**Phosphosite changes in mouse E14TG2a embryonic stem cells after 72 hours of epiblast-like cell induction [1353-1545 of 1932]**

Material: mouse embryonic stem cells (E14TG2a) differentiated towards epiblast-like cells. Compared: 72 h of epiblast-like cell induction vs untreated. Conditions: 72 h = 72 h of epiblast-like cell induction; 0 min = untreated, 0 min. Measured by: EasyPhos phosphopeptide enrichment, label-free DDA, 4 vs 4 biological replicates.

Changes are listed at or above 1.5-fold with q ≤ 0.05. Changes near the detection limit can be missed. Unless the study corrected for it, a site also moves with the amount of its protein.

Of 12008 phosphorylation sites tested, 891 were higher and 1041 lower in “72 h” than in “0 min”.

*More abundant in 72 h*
Gmip S436 [Q6PGG2]: 2.9-fold; Mki67 S276 [E9PVX6]: 2.9-fold; Hdac1 S421 [O09106]: 2.9-fold; Zfand3 S129 [Q497H0]: 2.9-fold; Prp4k S33 [Q61136]: 2.9-fold; Usp36 S918 [B1AQJ2]: 2.9-fold; Bend3 S500 [Q6PAL0]: 2.9-fold; Larp1 S751 [Q6ZQ58]: 2.9-fold; Ahdc1 S1088 [Q6PAL7]: 2.8-fold; L1td1 S583 [Q587J6]: 2.8-fold; Chek1 S280 [O35280]: 2.8-fold; Arhgef7 S164 [Q9ES28]: 2.8-fold; Pinx1 S233 [Q9CZX5]: 2.8-fold; Ranbp2 S2299 [Q9ERU9]: 2.8-fold; Lsm11 S18 [Q8BUV6]: 2.8-fold; Chd6 S1906 [A3KFM7]: 2.8-fold; Ehbp1 S442 [Q69ZW3]: 2.8-fold; Znf687 S242 [Q9D2D7]: 2.8-fold; Zfp532 S313 [S4R2I9]: 2.8-fold; Bin1 S304 [O08539]: 2.8-fold; Mxra7 S118 [Q9CZH7]: 2.8-fold; Scaf11 S502 [E9PZM7]: 2.8-fold; Csnk1d S328 [Q9DC28]: 2.8-fold.
Gse1 S826 and/or S828 [Q3U3C9]: 2.8-fold; Map1b S1307 [P14873]: 2.8-fold; Sp4 S768 [Q62445]: 2.8-fold; Casp3 S12 [P70677]: 2.8-fold; Helq T30 [Q2VPA6]: 2.8-fold; Scaf11 S498 [E9PZM7]: 2.8-fold; Gse1 S84 [Q3U3C9]: 2.8-fold; Osbp S333 [Q3B7Z2]: 2.8-fold; Phf6 S145 [Q9D4J7]: 2.8-fold; Exosc5 S23 [Q9CRA8]: 2.8-fold; Map9 S257 [Q3TRR0]: 2.8-fold; L1td1 S409 [Q587J6]: 2.8-fold; Eif3c S11 [Q8R1B4]: 2.8-fold; Ahctf1 T1210 [Q8CJF7]: 2.8-fold; Utp14b S402 [Q6EJB6]: 2.8-fold; Clip1 S194 [Q922J3]: 2.7-fold; Carmil1 S1289 [Q6EDY6]: 2.7-fold; Utp14b S403 and/or S405 [Q6EJB6]: 2.7-fold; L1td1 S193 [Q587J6]: 2.7-fold; Klc1 S520 and/or S523 [O88447]: 2.7-fold; Chd8 S2225 [Q09XV5]: 2.7-fold; Chd8 S2220 [Q09XV5]: 2.7-fold; Znf609 S1057 [Q8BZ47]: 2.7-fold.
Toe1 S375 [Q9D2E2]: 2.7-fold; Ranbp2 T2342 [Q9ERU9]: 2.7-fold; Mybbp1a S1187 [Q7TPV4]: 2.7-fold; Zc3h18 S75 [Q0P678]: 2.7-fold; Atxn2 S832 [O70305]: 2.7-fold; Znf687 S275 [Q9D2D7]: 2.7-fold; Tarbp2 S151 [P97473]: 2.7-fold; Skic2 S242 [Q6NZR5]: 2.7-fold; Eif4enif1 S73 [Q9EST3]: 2.7-fold; Qser1 S1401 [A0A338P6K9]: 2.7-fold; Qser1 T1394 [A0A338P6K9]: 2.7-fold; Rere S679 [Q80TZ9]: 2.7-fold; Map1b S2030 [P14873]: 2.7-fold; Ddx20 S569 [Q9JJY4]: 2.7-fold; Mki67 T377 [E9PVX6]: 2.7-fold; Zic5 S537 [Q7TQ40]: 2.7-fold; Scaf11 S572 [E9PZM7]: 2.7-fold; Rims3 S294 [Q80U57]: 2.7-fold; Huwe1 S2365 [Q7TMY8]: 2.7-fold; Rpl13 T107 [P47963]: 2.7-fold; Sgta S307 [Q8BJU0]: 2.7-fold; Foxn3 S85 [Q499D0]: 2.7-fold; Ppfibp1 S560 [Q8C8U0]: 2.7-fold.
Akap12 S892 [Q9WTQ5]: 2.7-fold; Akap12 S895 [Q9WTQ5]: 2.7-fold; Supt6h S1535 [Q62383]: 2.6-fold; Vcpip1 S756 [Q8CDG3]: 2.6-fold; Ahdc1 S99 [Q6PAL7]: 2.6-fold; Zic5 S541 [Q7TQ40]: 2.6-fold; Shroom3 S443 [Q9QXN0]: 2.6-fold; Bbx S159 [Q8VBW5]: 2.6-fold; Ftsj3 S576 [Q9DBE9]: 2.6-fold; Tp53bp1 S533 [P70399]: 2.6-fold; Rsl1d1 S4 [Q8BVY0]: 2.6-fold; Ptbp1 S437 [P17225]: 2.6-fold; Nsd2 T115 [Q8BVE8]: 2.6-fold; Tnks1bp1 S1657 [P58871]: 2.6-fold; Srrm1 S528 [Q52KI8]: 2.6-fold; Nup98 S681 [Q6PFD9]: 2.6-fold; Ttyh3 S519 [Q6P5F7]: 2.6-fold; Palm3 S87 [A2TJV2]: 2.6-fold; Rybp T215 [Q8CCI5]: 2.6-fold; Rybp S214 [Q8CCI5]: 2.6-fold; Relch S56 [Q148V7]: 2.6-fold; Tp53bp1 S1427 [P70399]: 2.6-fold; Arhgef40 S959 [Q3UPH7]: 2.6-fold.
Cgnl1 S284 [Q6AW69]: 2.6-fold; Eif4b S497 [Q8BGD9]: 2.5-fold; Atxn2l S109 [Q7TQH0]: 2.5-fold; Cep170b S819 [Q80U49]: 2.5-fold; Braf S714 [P28028]: 2.5-fold.

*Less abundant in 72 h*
Plekhg3 S759 [Q4VAC9]: 2.9-fold; Mybl2 S396 [P48972]: 2.8-fold; Wnk1 S2367 [P83741]: 2.8-fold; Ap3d1 S825 [O54774]: 2.8-fold; Ranbp2 S2074 [Q9ERU9]: 2.8-fold; Arhgap23 S1454 [Q69ZH9]: 2.8-fold; Arhgap23 S1457 [Q69ZH9]: 2.8-fold; Map7d1 S370 [A2AJI0]: 2.8-fold; C2cd2 S649 [E9Q3C1]: 2.8-fold; Trip12 S1024 [G5E870]: 2.8-fold; Rabgef1 S124 [Q9JM13]: 2.8-fold; Map4k4 S556 [P97820]: 2.8-fold; Znf516 S845 [Q7TSH3]: 2.8-fold; Tjap1 S452 [Q9DCD5]: 2.8-fold; Usp4 S680 [P35123]: 2.8-fold; Ssbp4 S320 [Q3U4B1]: 2.8-fold.
Tjap1 S442 [Q9DCD5]: 2.8-fold; Kdm4c S513 [Q8VCD7]: 2.8-fold; Plekhg3 S762 [Q4VAC9]: 2.8-fold; Atn1 S107 [O35126]: 2.8-fold; Ncor1 S2165 [Q60974]: 2.8-fold; Ubxn7 S258 [Q6P5G6]: 2.8-fold; Gfpt1 S259 [P47856]: 2.8-fold; Camsap1 S569 [A2AHC3]: 2.8-fold; Tns3 S690 [Q5SSZ5]: 2.8-fold; Afdn S1499 [Q9QZQ1]: 2.8-fold; Exoc1 S473 [Q8R3S6]: 2.8-fold; Aplf S149 [Q9D842]: 2.8-fold; Sipa1l2 S163 [Q80TE4]: 2.8-fold; Tns3 S860 [Q5SSZ5]: 2.7-fold; Brwd1 S697 [Q921C3]: 2.7-fold; Brwd1 S1789 [Q921C3]: 2.7-fold.
Brwd1 S1784 [Q921C3]: 2.7-fold; Clgn S592 [P52194]: 2.7-fold; Kmt2d S1811 [Q6PDK2]: 2.7-fold; Kmt2d S2266 [Q6PDK2]: 2.7-fold; Ncor1 S1481 [Q60974]: 2.7-fold; Kmt2d T1822 [Q6PDK2]: 2.7-fold; Crocc S513 [Q8CJ40]: 2.7-fold; Bach2 S509 [P97303]: 2.7-fold; Q8CDN1 S899 (Uncharacterized protein C3orf20 homolog): 2.7-fold; Map4 S828 [P27546]: 2.7-fold; Myo18a S1970 [Q9JMH9]: 2.7-fold; Zcchc8 S601 [Q9CYA6]: 2.7-fold; Sntb2 S75 [Q61235]: 2.7-fold; Efr3a S360 [Q8BG67]: 2.7-fold; Dcaf6 T670 [Q9DC22]: 2.7-fold; Nup153 S218 [E9Q3G8]: 2.7-fold.
Washc2 S1169 [Q6PGL7]: 2.7-fold; Stk11ip S393 [Q3TAA7]: 2.7-fold; Tbc1d10b S664 [Q8BHL3]: 2.7-fold; Fam117a S67 [Q7TNF9]: 2.7-fold; Aspscr1 S193 [Q8VBT9]: 2.7-fold; Sipa1l2 S195 [Q80TE4]: 2.7-fold; Arhgap23 S361 and/or S372 [Q69ZH9]: 2.7-fold; Kmt2d S2253 [Q6PDK2]: 2.7-fold; Fxr1 S641 [Q61584]: 2.7-fold; Pacsin2 S375 [Q9WVE8]: 2.7-fold; Atn1 S617 [O35126]: 2.7-fold; Ticrr S1439 [Q8BQ33]: 2.6-fold; Rictor S1384 and/or S1387 [Q6QI06]: 2.6-fold; Asap1 S1045 [Q9QWY8]: 2.6-fold; Safb S626 [D3YXK2]: 2.6-fold; Map3k20 S638 [Q9ESL4]: 2.6-fold.
Tmcc1 S378 [Q69ZZ6]: 2.6-fold; Nadk S50 [P58058]: 2.6-fold; Stag1 S24 [Q9D3E6]: 2.6-fold; Lmtk2 S1076 [Q3TYD6]: 2.6-fold; Tanc1 S1463 [Q0VGY8]: 2.6-fold; Zdhhc5 S432 [Q8VDZ4]: 2.6-fold; Cdt1 T28 and/or S30 [Q8R4E9]: 2.6-fold; Plekhg3 S766 [Q4VAC9]: 2.6-fold; Kank2 T14 [Q8BX02]: 2.6-fold; Ptms S5 [Q9D0J8]: 2.6-fold; Rreb1 S161 [Q3UH06]: 2.6-fold; Hdac6 S43 [Q9Z2V5]: 2.6-fold; Ulk1 S341 [O70405]: 2.6-fold; Cep128 S1002 [Q8BI22]: 2.6-fold; Cep128 S1007 [Q8BI22]: 2.6-fold; Gtse1 S460 [Q8R080]: 2.6-fold.
Rundc1 S538 [Q0VDN7]: 2.6-fold; Plekhg3 S1291 [Q4VAC9]: 2.6-fold; Gprc5b S355 [Q923Z0]: 2.6-fold; Rpp25 S162 [Q91WE3]: 2.6-fold; Rbmxl2 S234 [Q9DAE2]: 2.5-fold; Scaf1 S240 [Q5U4C3]: 2.5-fold; Znf655 S28 [Q9CZP3]: 2.5-fold; Ranbp2 S21 [Q9ERU9]: 2.5-fold; Cald1 T467 [Q8VCQ8]: 2.5-fold; Atn1 T638 and/or S646 [O35126]: 2.5-fold; Akt1s1 T247 [Q9D1F4]: 2.5-fold; Daxx S515 [O35613]: 2.5-fold; Svil T811 [Q8K4L3]: 2.5-fold; Zfp292 S1844 [Q9Z2U2]: 2.5-fold; Tnrc18 S917 and/or S921 [Q80WC3]: 2.5-fold; Lmtk2 S1080 [Q3TYD6]: 2.5-fold.